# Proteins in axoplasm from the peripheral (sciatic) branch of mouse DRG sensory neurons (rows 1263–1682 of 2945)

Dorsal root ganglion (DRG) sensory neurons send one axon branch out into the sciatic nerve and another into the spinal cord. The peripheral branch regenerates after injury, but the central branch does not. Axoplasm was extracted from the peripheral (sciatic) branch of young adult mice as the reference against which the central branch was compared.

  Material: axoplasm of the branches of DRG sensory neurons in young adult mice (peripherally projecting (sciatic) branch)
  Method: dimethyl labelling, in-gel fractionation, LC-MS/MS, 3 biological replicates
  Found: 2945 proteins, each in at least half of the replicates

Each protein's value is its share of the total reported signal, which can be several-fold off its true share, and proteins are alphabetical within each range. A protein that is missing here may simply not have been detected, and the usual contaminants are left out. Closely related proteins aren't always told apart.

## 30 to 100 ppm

  Abhd4
  Ablim1
  Abr
  Acaca
  Acss2
  Ado
  Adprh
  Adprs
  Ahcyl1
  Aif1l
  Akt1
  Aldh1a3
  Aldh2
  Alyref
  Amdhd2
  Apoe
  Arf4
  Arf6
  Arih1
  Arl2
  Arrb1
  As3mt
  Asah1
  Atp1b1
  Atp6v1g1
  Atp6v1g2
  Bola2
  Brcc3
  C1qb
  Calb1
  Camk1
  Camk2g
  Caprin1
  Carhsp1
  Cc2d1b
  Cdc42ep4
  Celf2
  Cfi
  Cfp
  Chmp2b
  Cirbp
  Cnbp
  Cnn2
  Cntn2
  Coasy
  Col4a2
  Copz1
  Crabp1
  Crbn
  Crmp1
  Crocc
  Cryzl1
  Ctnnb1
  Cyc1
  Cyfip1
  Cygb
  Dclk1
  Dctn5
  Dctn6
  Dcun1d1
  Dcun1d2
  Ddt
  Dffa
  Diras2
  Dnaja4
  Ecpas
  Eif1ax/Eif1a
  Eif2s2
  Eif2s3x
  Eif3a
  Eif3d
  Eif3i
  Eif4b
  Endod1
  ENSMUSP00000009425
  ENSMUSP00000021062
  ENSMUSP00000023873
  ENSMUSP00000029663
  ENSMUSP00000033025
  ENSMUSP00000033040
  ENSMUSP00000094528
  ENSMUSP00000095285
  ENSMUSP00000096712
  ENSMUSP00000100219
  ENSMUSP00000103508
  ENSMUSP00000104864
  ENSMUSP00000106982
  ENSMUSP00000110091
  ENSMUSP00000112699
  ENSMUSP00000113107
  ENSMUSP00000118123
  ENSMUSP00000130717
  ENSMUSP00000131458
  ENSMUSP00000133076
  ENSMUSP00000137854
  ENSMUSP00000138399
  ENSMUSP00000140858
  ENSMUSP00000140875
  Epn1
  Fabp7
  Faf1
  Faim
  Fbxo22
  Fermt3
  Fgf13
  Fhl3
  G3bp2
  Galk2
  Gamt
  Gart
  Gda
  Get3
  Ggct
  Git1
  Gmds
  Gmpr2
  Gnai1
  Gnai3
  Gpc1
  Guk1
  Hadh
  Hao2
  Hdgfl3
  Hebp2
  Hmgb3
  Hnrnpm
  Hp
  Hras
  Igfbp6
  Ilf3
  Irgq
  Itgb1
  Kank4
  Kcnab2
  Kiaa0513
  Kif5b
  Kpna6
  Lars1
  Lgalsl
  Lpp
  Lsm2
  Lsm3
  Manf
  Map2k2
  Mfap5
  Mical1
  Mme
  Mob4
  Mtmr9
  Mybpc2
  Myg1
  Myh8
  Myh9
  Naa20
  Naprt
  Nck1
  Nckipsd
  Nde1
  Nhlrc2
  Nudt16
  Nudt2
  Nudt21
  Nup93
  Otud7b
  Pcbp3
  Pcna
  Pdcl3
  Pde6d
  Pdha1
  Pdlim5
  Pdpk1
  Pdxdc1
  Pex5l
  Pgm2
  Phpt1
  Pir
  Pithd1
  Pitpnb
  Pitpnc1
  Pkn1
  Plekhd1
  Postn
  Ppp1cb
  Ppp2cb
  Ppp6c
  Prelp
  Prrc1
  Psmb8
  Psmd9
  Psmg2
  Ptms
  Ptn
  Pts
  Qars1
  Rab1b
  Rab21
  Rab5a
  Rab5b
  Rab5c
  Rad23a
  Renbp
  Rhoa
  Rhob
  Rpl10/Rpl10l
  Rpl13
  Rpl14
  Rpl17
  Rpl21
  Rpl34
  Rpl35a
  Rpl6
  Rps14
  Rps15
  Rps15a
  Rps2
  Rps25
  Rps28
  Rps6
  Rps6ka3
  Rps8
  Rps9
  S100a16
  Sdc4
  Sec13
  Serpinf2
  Sf1
  Sgcd
  Sh3bp5l
  Sh3glb1
  Sirpa
  Slc25a31
  Slc2a1
  Smtn
  Snf8
  Snrpa
  Snrpa1
  Snrpg
  Snx27
  Sorbs2
  Sorbs3
  Srsf2
  Srsf3
  Stam
  Stambp
  Strn3
  Susd2
  Svip
  Swap70
  Tango2
  Tbc1d9b
  Tma7
  Tnnc2
  Tns3
  Tom1
  Tprg1l
  Ttc9
  Txndc9
  Uba6
  Ubl4a
  Ubqln1
  Ubqln2
  Ubr4
  Uchl5
  Uros
  Vasp
  Vps4b
  Wasf2
  Wdr44
  Wdr77
  Wipi2
  Wwc2
  Xpo7
  Ybx3

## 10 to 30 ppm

| Id | Name |
| --- | --- |
| Ablim2 | Actin-binding LIM protein 2 |
| Acaa1a/Acaa1b | 3-ketoacyl-CoA thiolase A, peroxisomal |
| Actn3 | Alpha-actinin-3 |
| Actr3b | Actin-related protein 3B |
| Adam10 | Disintegrin and metalloproteinase domain-containing protein 10 |
| Ahcyl2 | Putative adenosylhomocysteinase 3 |
| Akt3 | RAC-gamma serine/threonine-protein kinase |
| Arhgef7 | Rho guanine nucleotide exchange factor 7 |
| Atp2a1 | Sarcoplasmic/endoplasmic reticulum calcium ATPase 1 |
| Babam1 | BRISC and BRCA1-A complex member 1 |
| Bicd1 | Protein bicaudal D homolog 1 |
| Brk1 | Protein BRICK1 |
| Btf3 | Transcription factor BTF3 |
| C1qc | Complement C1q subcomponent subunit C |
| Cdkn1b | Cyclin-dependent kinase inhibitor 1B |
| Chkb | Choline/ethanolamine kinase |
| Clu | Clusterin |
| Cr1l | Complement component receptor 1-like protein |
| Crk | Adapter molecule crk |
| Crlf3 | Cytokine receptor-like factor 3 |
| Ctps2 | CTP synthase 2 |
| Diaph2 | Protein diaphanous homolog 2 |
| Diras1 | GTP-binding protein Di-Ras1 |
| Dld | Dihydrolipoyl dehydrogenase, mitochondrial |
| Eif2a | Eukaryotic translation initiation factor 2A |
| Eif2b1 | Translation initiation factor eIF2B subunit alpha |
| ENSMUSP00000020078 |  |
| ENSMUSP00000021806 |  |
| ENSMUSP00000023538 |  |
| ENSMUSP00000024123 |  |
| ENSMUSP00000026890 |  |
| ENSMUSP00000027153 |  |
| ENSMUSP00000029639 |  |
| ENSMUSP00000031841 |  |
| ENSMUSP00000042232 |  |
| ENSMUSP00000042285 |  |
| ENSMUSP00000048696 |  |
| ENSMUSP00000084661 |  |
| ENSMUSP00000098648 |  |
| ENSMUSP00000100127 |  |
| ENSMUSP00000100292 |  |
| ENSMUSP00000110288 |  |
| ENSMUSP00000124551 |  |
| ENSMUSP00000127274 |  |
| ENSMUSP00000129505 |  |
| ENSMUSP00000130383 |  |
| ENSMUSP00000132615 |  |
| ENSMUSP00000133360 |  |
| Eprs1 | Bifunctional glutamate/proline--tRNA ligase |
| Eri3 | ERI1 exoribonuclease 3 |
| Erp29 | Endoplasmic reticulum resident protein 29 |
| Etfa | Electron transfer flavoprotein subunit alpha, mitochondrial |
| F2 | Prothrombin |
| Fkbp1b | Peptidyl-prolyl cis-trans isomerase FKBP1B |
| Frzb | Secreted frizzled-related protein 3 |
| Gabpa | GA-binding protein alpha chain |
| Gale | UDP-glucose 4-epimerase |
| Gbp3 | Guanylate-binding protein 3 |
| Gbp7 | Guanylate-binding protein 7 |
| Gca | Grancalcin |
| Gga1 | ADP-ribosylation factor-binding protein GGA1 |
| Gimap4 | GTPase IMAP family member 4 |
| Glipr2 | Golgi-associated plant pathogenesis-related protein 1 |
| Gna13 | Guanine nucleotide-binding protein subunit alpha-13 |
| Gna14 | Guanine nucleotide-binding protein subunit alpha-14 |
| Gpc4 | Glypican-4 |
| Gphn | Gephyrin |
| Gpt | Alanine aminotransferase 1 |
| H2-D1 | H-2 class I histocompatibility antigen, D-B alpha chain |
| Hint3 | Adenosine 5'-monophosphoramidase HINT3 |
| Hnmt | Histamine N-methyltransferase |
| Hs1bp3 | HCLS1-binding protein 3 |
| Hspb8 | Heat shock protein beta-8 |
| Hspbp1 | Hsp70-binding protein 1 |
| Hspd1 | 60 kDa heat shock protein, mitochondrial |
| Ifit3 | Interferon-induced protein with tetratricopeptide repeats 3 |
| Igbp1 | Immunoglobulin-binding protein 1 |
| Igfbp7 | Insulin-like growth factor-binding protein 7 |
| Impact | Protein IMPACT |
| Inmt | Indolethylamine N-methyltransferase |
| Iqgap2 | Ras GTPase-activating-like protein IQGAP2 |
| Itih4 | Inter alpha-trypsin inhibitor, heavy chain 4 |
| Jam3 | Junctional adhesion molecule C |
| Kras | GTPase KRas |
| Lims2 | LIM and senescent cell antigen-like-containing domain protein 2 |
| Lmcd1 | LIM and cysteine-rich domains protein 1 |
| Magi1 | Membrane-associated guanylate kinase, WW and PDZ domain-containing protein 1 |
| Mettl26 | Methyltransferase-like 26 |
| Mms19 | MMS19 nucleotide excision repair protein homolog |
| Myo1c | Unconventional myosin-Ic |
| Ndrg3 | Protein NDRG3 |
| Npc2 | NPC intracellular cholesterol transporter 2 |
| Npl | N-acetylneuraminate lyase |
| Nrdc | Nardilysin |
| Nt5c2 | Cytosolic purine 5'-nucleotidase |
| Optn | Optineurin |
| Orm1 | Alpha-1-acid glycoprotein 1 |
| Papss1 | Bifunctional 3'-phosphoadenosine 5'-phosphosulfate synthase 1 |
| Parp3 | Protein mono-ADP-ribosyltransferase PARP3 |
| Parvb | Beta-parvin |
| Pcolce | Procollagen C-endopeptidase enhancer 1 |
| Pfkl | ATP-dependent 6-phosphofructokinase, liver type |
| Phf5a | PHD finger-like domain-containing protein 5A |
| Phlda3 | Pleckstrin homology-like domain family A member 3 |
| Phospho1 | Phosphoethanolamine/phosphocholine phosphatase |
| Plaat3 | Phospholipase A and acyltransferase 3 |
| Ppcs | Phosphopantothenate--cysteine ligase |
| Ppil1 | Peptidyl-prolyl cis-trans isomerase-like 1 |
| Ppp1r2 | Protein phosphatase inhibitor 2 |
| Ppp1r21 | Protein phosphatase 1 regulatory subunit 21 |
| Prps1 | Ribose-phosphate pyrophosphokinase 1 |
| Psap | Prosaposin |
| Ptbp2 | Polypyrimidine tract-binding protein 2 |
| Rabep1 | Rab GTPase-binding effector protein 1 |
| Rabgef1 | Rab5 GDP/GTP exchange factor |
| Rabggtb | Geranylgeranyl transferase type-2 subunit beta |
| Rhog | Rho-related GTP-binding protein RhoG |
| Rilpl1 | RILP-like protein 1 |
| Rpl15 | Large ribosomal subunit protein eL15 |
| Rpl24 | Large ribosomal subunit protein eL24 |
| Rpl3 | Large ribosomal subunit protein uL3 |
| Rpl35 | Large ribosomal subunit protein uL29 |
| Rps23 | Small ribosomal subunit protein uS12 |
| Rps24 | Small ribosomal subunit protein eS24 |
| Sdcbp | Syntenin-1 |
| Sgtb | Small glutamine-rich tetratricopeptide repeat-containing protein beta |
| Slc25a4 | ADP/ATP translocase 1 |
| Smc3 | Structural maintenance of chromosomes protein 3 |
| Sncb | Beta-synuclein |
| Snx9 | Sorting nexin-9 |
| Srsf5 | Serine/arginine-rich splicing factor 5 |
| Stard10 | START domain-containing protein 10 |
| Stk38l | Serine/threonine-protein kinase 38-like |
| Tbc1d17 | TBC1 domain family member 17 |
| Thumpd1 | THUMP domain-containing protein 1 |
| Thyn1 | Thymocyte nuclear protein 1 |
| Trmt112 | Multifunctional methyltransferase subunit TRM112-like protein |
| Uba5 | Ubiquitin-like modifier-activating enzyme 5 |
| Ube2h | Ubiquitin-conjugating enzyme E2 H |
| Urod | Uroporphyrinogen decarboxylase |
| Vars1 | Valine--tRNA ligase |
| Vps28 | Vacuolar protein sorting-associated protein 28 homolog |
| Vps53 | Vacuolar protein sorting-associated protein 53 homolog |
| Wasl | Actin nucleation-promoting factor WASL |
| Ybx1 | Y-box-binding protein 1 |
| Znf207 | BUB3-interacting and GLEBS motif-containing protein ZNF207 |
| Zpr1 | Zinc finger protein ZPR1 |